## Sus scrofa SARNP – SAP domain-containing ribonucleoprotein

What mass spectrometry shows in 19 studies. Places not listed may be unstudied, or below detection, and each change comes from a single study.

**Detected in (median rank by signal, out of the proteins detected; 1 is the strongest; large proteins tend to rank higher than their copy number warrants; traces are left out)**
* pancreas  #720 of 6000 (1 study)
* airway leukocytes  #480 of 2400 (1 study)
* jejunum  #630 of 3500 (1 study)
* skeletal muscle  #300 of 780 (1 study)
* skeletal muscle  #600 of 3000 (1 study)
* lung  #750 of 4600 (1 study)
* longissimus dorsi muscle  #820 of 5100 (1 study)
* IPEC-J2 cells (Sus scrofa with Salmonella enterica)  #590 of 2100 (1 study)
* peripheral blood mononuclear cells  #760 of 2800 (1 study)
* IPEC-J2 cells  #700 of 2000 (1 study)
* proximal colon  #910 of 3500 (1 study)
* duodenum  #970 of 3500 (1 study)
* liver  #1300 of 5600 (1 study)
* right ventricle  #1300 of 5000 (1 study)
* left ventricle  #1300 of 5000 (1 study)
* left atrium  #1400 of 5200 (1 study)
* right atrium  #1400 of 5200 (1 study)
* lung lower lobe  #1100 of 3200 (1 study)
* endometrium  #1500 of 5100 (1 study)
* lung upper lobe  #1200 of 2900 (1 study)
* kidney  #1400 of 3300 (1 study)
* lung  #1600 of 4200 (2 studies, 720 to 2500)
* granulosa cells  #1600 of 4300 (1 study)
* anterior pituitary cells  #2400 of 6400 (1 study)
* pituitary gland  #2600 of 6400 (1 study)
* cerebral cortex  #2200 of 4600 (1 study)
* caudate nucleus  #3000 of 5100 (1 study)

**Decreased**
* longissimus dorsi muscle of large-body Lijiang pigs | 6 months vs 0 months old, large-body Lijiang pigs | 2.3-fold (n=3)
* longissimus dorsi muscle of small-body Lijiang pigs | 6 months vs 0 months old, small-body Lijiang pigs | 1.7-fold (n=3)